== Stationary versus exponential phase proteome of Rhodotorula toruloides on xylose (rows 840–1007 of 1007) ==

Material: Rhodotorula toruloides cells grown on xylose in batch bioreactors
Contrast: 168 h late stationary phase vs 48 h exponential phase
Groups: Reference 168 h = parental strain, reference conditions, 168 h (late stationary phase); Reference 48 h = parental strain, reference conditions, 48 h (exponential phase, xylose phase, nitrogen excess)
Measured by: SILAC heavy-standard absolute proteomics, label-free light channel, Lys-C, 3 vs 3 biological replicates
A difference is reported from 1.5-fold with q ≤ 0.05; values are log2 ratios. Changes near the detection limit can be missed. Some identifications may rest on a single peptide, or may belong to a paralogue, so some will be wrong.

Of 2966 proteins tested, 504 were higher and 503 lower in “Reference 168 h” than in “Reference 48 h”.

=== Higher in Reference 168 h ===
RHTO_01329 (Triosephosphate isomerase): +0.7, 3/3 agree, q=1e-05; RHTO_02062 (Succinate-semialdehyde dehydrogenase): +0.7, 3/3 agree, q=6e-05; RHTO_04305 (V-type proton ATPase subunit): +0.7, 3/3 agree, q=2e-05; RHTO_03013 (Histone demethylase JARID1): +0.7, 3/3 agree, q=0.01; RHTO_06058 (PWWP domain contaning protein): +0.7, 3/3 agree, q=1e-05; RHTO_04822 (Nucleic acid binding protein): +0.7, 3/3 agree, q=0.02; RHTO_00685 (Mitochondrial trans-2-enoyl-CoA reductase): +0.7, 3/3 agree, q=0.0003; RHTO_03599 (Nucleolar essential protein 1): +0.7, 3/3 agree, q=0.0005.
RHTO_07695 (Hit-like protein involved in cell-cycle regulation): +0.7, 3/3 agree, q=9e-06; RHTO_06789 (Iron/copper transporter Atx1): +0.7, 3/3 agree, q=0.0003; RHTO_02734 (Mitotic spindle-associated mmxd complex subunit MIP18): +0.7, 3/3 agree, q=0.04; RHTO_06833 (Cytochrome P450, family 3, subfamily A): +0.7, 3/3 agree, q=0.001; RHTO_04868 (Plasma membrane SNARE protein): +0.7, 3/3 agree, q=0.0002; RHTO_05431 (Nitrilase/cyanide hydratase and apolipoprotein N-acyltransferase domain containing protein): +0.7, 3/3 agree, q=6e-05; RHTO_02508 (HD domain containing protein): +0.7, 3/3 agree, q=0.0005; RHTO_05237 (Flavin containing amine oxidase): +0.7, 3/3 agree, q=0.006.
DRE2 (Fe-S cluster assembly protein DRE2): +0.7, 3/3 agree, q=0.03; RHTO_02402 (cAMP-dependent protein kinase regulatory subunit): +0.7, 3/3 agree, q=7e-05; RHTO_03166 (Ubiquitin-conjugating enzyme E2 D/E): +0.7, 3/3 agree, q=0.0008; RHTO_05379 (DUF952 domain protein): +0.7, 3/3 agree, q=0.004; RHTO_03745 (L-malate dehydrogenase): +0.7, 3/3 agree, q=1e-05; RHTO_00520 (Uncharacterized protein): +0.7, 3/3 agree, q=0.0002; RHTO_01260 (Protein of UPF0121 family): +0.7, 3/3 agree, q=0.005; RHTO_03909 (Zn(2)-C6 transcription factor): +0.7, 2/2 agree, q=0.02.
RHTO_02596 (Beta-1,3-N-acetylglucosaminyltransferase, glycosyltransferase family 49 protein): +0.7, 2/2 agree, q=0.004; RHTO_06225 (Kinetochore protein Mis12/MTW1): +0.7, 3/3 agree, q=0.01; RHTO_02209 (Glutathione S-transferase): +0.7, 3/3 agree, q=1e-05; RHTO_03243 (Histone acetyltransferase): +0.7, 3/3 agree, q=0.006; RHTO_02301 (Glycoside hydrolase family 15 protein): +0.7, 3/3 agree, q=0.0001; RHTO_03655 (Mitochondrial ATPase inhibitor, IATP): +0.7, 3/3 agree, q=1e-05; RHTO_04971 (Medium-chain-acyl-CoA dehydrogenase): +0.7, 3/3 agree, q=0.006; RHTO_03162 (Centromere microtubule binding protein cbf5): +0.7, 3/3 agree, q=1e-05.
RHTO_05499 (DNA ligase): +0.7, 3/3 agree, q=0.001; RHTO_02721 (Mitochondrial protein): +0.7, 3/3 agree, q=0.001; RHTO_08062 (Dihydroxy-acid dehydratase): +0.7, 3/3 agree, q=0.009; RHTO_01440 (Glutamate decarboxylase): +0.7, 3/3 agree, q=0.0002; RHTO_00710 (Glutathione S-transferase): +0.7, 3/3 agree, q=1e-05; RHTO_07719 (Translation inhibitor endoribonuclease): +0.7, 3/3 agree, q=4e-05; RHTO_02352 (Peptidase M20 domain-containing protein 2): +0.7, 3/3 agree, q=0.002; RHTO_04258 (Vacuolar proton pump subunit B): +0.7, 3/3 agree, q=5e-05.
RHTO_06008 (DNA-binding SAP domain containing protein): +0.7, 3/3 agree, q=4e-05; RHTO_03603 (Peroxisomal biogenesis factor 11): +0.7, 3/3 agree, q=6e-05; RHTO_05742 (Prefoldin domain protein): +0.7, 3/3 agree, q=0.003; RHTO_07522 (Phytase): +0.7, 3/3 agree, q=0.01; RHTO_01533 (Two-component system, chemotaxis family, sensor kinase Cph1): +0.7, 3/3 agree, q=0.007; RHTO_01154 (Prenylcysteine oxidase): +0.7, 3/3 agree, q=0.002; RHTO_01067 (Uracil phosphoribosyltransferase): +0.7, 3/3 agree, q=0.004; RHTO_00323 (Enolase): +0.7, 3/3 agree, q=1e-05.
RHTO_04091 (V-type H+-transporting ATPase subunit E): +0.7, 3/3 agree, q=1e-05; RHTO_07766 (Golgi to Endosome transporter): +0.7, 3/3 agree, q=0.0002; RHTO_08035 (Arrestin domain protein): +0.7, 3/3 agree, q=0.04; RHTO_01826 (NADPH2:quinone reductase): +0.7, 3/3 agree, q=5e-05; RHTO_08066 (Protein of gelsolin famlily): +0.7, 3/3 agree, q=0.0002; RHTO_01333 (F-actin-capping protein subunit beta): +0.6, 3/3 agree, q=0.0003; RHTO_06526 (Autophagy-related protein): +0.6, 3/3 agree, q=6e-05; RHTO_00098 (Pyruvate decarboxylase): +0.6, 3/3 agree, q=4e-05.
RHTO_03581 (VHS domain containing protein): +0.6, 3/3 agree, q=0.0003; RHTO_07663 (Glyoxylate reductase): +0.6, 3/3 agree, q=0.0003; RHTO_06275 (Uncharacterized protein): +0.6, 3/3 agree, q=0.001; RHTO_03473 (3-hydroxyacyl-CoA-dehydrogenase, mitochondrial): +0.6, 3/3 agree, q=1e-05; RHTO_07427 (Glycoside hydrolase): +0.6, 3/3 agree, q=0.007; RHTO_02613 (Amidase): +0.6, 3/3 agree, q=0.008; RHTO_01801 (Uncharacterized protein): +0.6, 3/3 agree, q=0.01; RHTO_03043 (Fructose-bisphosphate aldolase): +0.6, 3/3 agree, q=1e-05.
RHTO_02975 (C6 transcription factor): +0.6, 3/3 agree, q=0.01; RHTO_02603 (cAMP-dependent protein kinase catalytic subunit): +0.6, 3/3 agree, q=0.0004; RHTO_02731 (Cohesin complex subunit SA-1/2): +0.6, 3/3 agree, q=0.003; RHTO_04192 (Terpene cyclase/mutase family member): +0.6, 3/3 agree, q=0.001; RHTO_00539 (Aconitate hydratase, mitochondrial): +0.6, 3/3 agree, q=1e-05; RHTO_03087 (Ribonucloprotein): +0.6, 3/3 agree, q=0.007; RHTO_03005 (Replication factor C subunit 2): +0.6, 3/3 agree, q=0.0005; RHTO_08159 (SFRS protein kinase): +0.6, 3/3 agree, q=0.002.
RHTO_05660 (ATP-dependent (S)-NAD(P)H-hydrate dehydratase): +0.6, 3/3 agree, q=0.002; RHTO_04690 (Dihydroorotase): +0.6, 3/3 agree, q=0.0004; RHTO_07245 (Cell cycle control protein, Cwf14): +0.6, 3/3 agree, q=0.004; RHTO_05797 (Acyl-CoA dehydrogenase): +0.6, 3/3 agree, q=8e-05; RHTO_01090 (Oxidoreductase,Oxoglutarate/iron-dependent oxygenase family): +0.6, 3/3 agree, q=0.02; RHTO_04109 (S-formylglutathione hydrolase): +0.6, 3/3 agree, q=0.0003; RHTO_07596 (Cofilin): +0.6, 3/3 agree, q=2e-05; RHTO_07747 (Alternative oxidase): +0.6, 3/3 agree, q=8e-05.
RHTO_02083 (Mtw1 kinetochore complex, DSN1): +0.6, 3/3 agree, q=0.05; RHTO_00112 (Formamidase): +0.6, 3/3 agree, q=0.02; RHTO_05827 (RNA-binding protein): +0.6, 3/3 agree, q=0.04; RHTO_01311 (Hydroxyacid-oxoacid transhydrogenase): +0.6, 3/3 agree, q=0.002; RHTO_02385 (Peroxiredoxin Q/BCP): +0.6, 3/3 agree, q=0.001; SPB1 (AdoMet-dependent rRNA methyltransferase SPB1): +0.6, 3/3 agree, q=0.005; RHTO_00237 (Syntaxin 1B/2/3): +0.6, 3/3 agree, q=0.0008; RHTO_06256 (Calcium calmodulin-dependent protein kinase): +0.6, 3/3 agree, q=0.002.
RHTO_01841 (Calcium calmodulin-dependent protein kinase): +0.6, 3/3 agree, q=5e-05; RHTO_06415 (Cytochrome c oxidase subunit): +0.6, 3/3 agree, q=0.0002; RHTO_02710 (YL1 nuclear family, transcription factor): +0.6, 3/3 agree, q=0.008; RHTO_00033 (Phosphoglycerate kinase): +0.6, 3/3 agree, q=2e-05; RHTO_01587 (Phosphatidylserine decarboxylase): +0.6, 3/3 agree, q=0.0005; RHTO_02143 (Actin cortical patch component): +0.6, 3/3 agree, q=3e-05; RHTO_01429 (Heat shock transcription factor): +0.6, 3/3 agree, q=0.0005; RHTO_03008 (DNA-(apurinic or apyrimidinic site) lyase): +0.6, 3/3 agree, q=0.005.
RHTO_03086 (Macro domain containing protein): +0.6, 3/3 agree, q=0.0002; RHTO_02447 (V-type H+-transporting ATPase subunit D): +0.6, 3/3 agree, q=0.0008; RHTO_03193 (1-acylglycerone phosphate reductase): +0.6, 3/3 agree, q=0.02; RHTO_07820 (Phosphoglucomutase): +0.6, 3/3 agree, q=2e-05; RHTO_05627 (Peripilin-like protein): +0.6, 3/3 agree, q=0.02; RHTO_05193 (NADH-ubiquinone oxidoreductase): +0.6, 3/3 agree, q=2e-05; RHTO_02153 (Syntaxin 12/13): +0.6, 3/3 agree, q=0.02; RHTO_02599 (Ubiquitin-like protein 5): +0.6, 3/3 agree, q=3e-05.

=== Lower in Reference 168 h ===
RHTO_02671 (Arginyl-tRNA synthetase): -0.7, 3/3 agree, q=0.0006; RHTO_04831 (Zinc-binding oxidoreductase ToxD): -0.7, 3/3 agree, q=0.002; RHTO_03636 (Stress response protein NST1): -0.7, 3/3 agree, q=0.009; RHTO_02775 (Ribosomal protein L31, mitochondrial): -0.7, 3/3 agree, q=0.0002; RHTO_04575 (Asparaginyl-trna synthetase): -0.7, 3/3 agree, q=0.0005; RHTO_00733 (Actin-binding, cofilin/tropomyosin type domain containing protein): -0.7, 3/3 agree, q=2e-05; RHTO_02698 (Aromatic-L-amino-acid decarboxylase): -0.7, 3/3 agree, q=0.04; RHTO_00615 (T-complex protein 1 subunit epsilon): -0.7, 3/3 agree, q=1e-05; RHTO_06886 (Serine-tRNA ligase): -0.7, 3/3 agree, q=2e-05; RHTO_03952 (Translation initiation factor eIF-2 gamma subunit): -0.7, 3/3 agree, q=1e-05; RHTO_05128 (Serine/threonine-protein phosphatase): -0.7, 3/3 agree, q=0.0003; RHTO_02881 (T-complex protein 1 subunit delta): -0.7, 3/3 agree, q=5e-05.
RHTO_00116 (Mitochondrial large subunit ribosomal protein L23): -0.7, 3/3 agree, q=0.0006; RHTO_06589 (Cap binding protein): -0.7, 3/3 agree, q=2e-05; RHTO_03548 (Coatomer subunit gamma): -0.6, 3/3 agree, q=5e-05; RHTO_07033 (Non-specific serine/threonine protein kinase): -0.6, 3/3 agree, q=0.0003; RHTO_03563 (Splicing factor 3B subunit 1): -0.6, 3/3 agree, q=0.0002; RHTO_03470 (Zinc-binding oxidoreductase): -0.6, 3/3 agree, q=2e-05; RHTO_02002 (Paf1 family protein): -0.6, 3/3 agree, q=0.04; RHTO_00612 (Coatomer subunit beta): -0.6, 3/3 agree, q=3e-05; RHTO_07127 (Glyoxylate pathway regulator): -0.6, 3/3 agree, q=0.0002; RHTO_02923 (Mitochondrial ribosomal protein subunit S27): -0.6, 3/3 agree, q=0.0001; RHTO_07779 (ADP-ribosylation factor): -0.6, 3/3 agree, q=0.03; RHTO_04959 (RNA binding protein): -0.6, 3/3 agree, q=0.004.
RHTO_07904 (Chaperonin-containing t-complex zeta subunit, Cct6): -0.6, 3/3 agree, q=2e-05; RHTO_03160 (A-pheromone processing metallopeptidase ste23): -0.6, 3/3 agree, q=0.001; RHTO_00007 (3-methylcrotonyl-CoA carboxylase beta subunit): -0.6, 3/3 agree, q=0.0008; RHTO_05549 (Carbamoyl-phosphate synthase / aspartate carbamoyltransferase): -0.6, 3/3 agree, q=2e-05; RHTO_01796 (ATP-binding cassette, sub-family F, member 3): -0.6, 3/3 agree, q=0.01; RHTO_03163 (Signal recognition particle receptor subunit beta): -0.6, 3/3 agree, q=0.02; RHTO_00108 (Mitochondrial outer membrane protein, MIM1/TOM13): -0.6, 3/3 agree, q=0.0004; RHTO_06933 (Sphingolipid C9-methyltransferase): -0.6, 3/3 agree, q=3e-05; RHTO_03292 (Nucleoside diphosphate kinase): -0.6, 3/3 agree, q=1e-05; RHTO_07177 (Mitochondrial ribosomal protein subunit img2): -0.6, 3/3 agree, q=0.009; RHTO_01538 (Protein of heat shock protein Hsp70 family): -0.6, 3/3 agree, q=2e-05; RHTO_04922 (Mitochondrial ornithine transporter): -0.6, 3/3 agree, q=2e-05.
RHTO_02296 (50S ribosomal protein l24): -0.6, 3/3 agree, q=2e-05; RHTO_07988 (Polyadenylate-binding protein): -0.6, 3/3 agree, q=1e-05; RHTO_03374 (U3 small nucleolar RNA-associated protein 10): -0.6, 3/3 agree, q=0.005; RHTO_03471 (RNA processing-related mitochondrial RNA degradation): -0.6, 3/3 agree, q=0.006; RHTO_05162 (Elongation factor Tu): -0.6, 3/3 agree, q=2e-05; RHTO_03109 (2-isopropylmalate synthase): -0.6, 3/3 agree, q=1e-05; RHTO_04134 (Trimethyllysine dioxygenase): -0.6, 2/2 agree, q=0.02; RHTO_01064 (Carnitine O-acetyltransferase): -0.6, 3/3 agree, q=5e-05; RHTO_03082 (Mini-chromosome maintenance complex-binding protein): -0.6, 2/2 agree, q=0.01; RHTO_07007 (Capsular associated protein, glycosyltransferase family 90 protein): -0.6, 3/3 agree, q=0.04; RHTO_03084 (CORD and CS domain containing protein): -0.6, 3/3 agree, q=0.0007; RHTO_01444 (RNA-binding protein): -0.6, 3/3 agree, q=0.03.
RHTO_06231 (NADH-cytochrome b5 reductase): -0.6, 3/3 agree, q=9e-05; RHTO_06754 (Uncharacterized protein): -0.6, 3/3 agree, q=0.03; RHTO_00234 (Lupus La protein): -0.6, 3/3 agree, q=4e-05; RHTO_05584 (Nuclear pore complex protein Nup160): -0.6, 3/3 agree, q=0.002; RHTO_03733 (Importin subunit beta-1): -0.6, 3/3 agree, q=0.0008; RHTO_01824 (Glutathione S-transferase): -0.6, 3/3 agree, q=0.04; RHTO_06371 (Nuclear cap-binding protein subunit 2): -0.6, 2/2 agree, q=0.007; RHTO_01550 (Complex I intermediate-associated protein CIA30): -0.6, 3/3 agree, q=0.0002; RHTO_06811 (Aspartate-semialdehyde dehydrogenase): -0.6, 3/3 agree, q=2e-05; RHTO_05081 (Uncharacterized protein): -0.6, 2/2 agree, q=0.01; RHTO_04419 (Pyrroline-5-carboxylate reductase): -0.6, 3/3 agree, q=0.0005; RHTO_07380 (DIOX_N domain-containing protein): -0.6, 3/3 agree, q=0.002.
RHTO_00505 (RNAPII degradation factor Def1): -0.6, 3/3 agree, q=0.0003; RHTO_02833 (BTB domain-containing protein): -0.6, 3/3 agree, q=7e-05; RHTO_05876 (Maleylacetoacetate isomerase): -0.6, 3/3 agree, q=0.002; RHTO_02962 (ATP-dependent metalloendopeptidase): -0.6, 3/3 agree, q=0.003.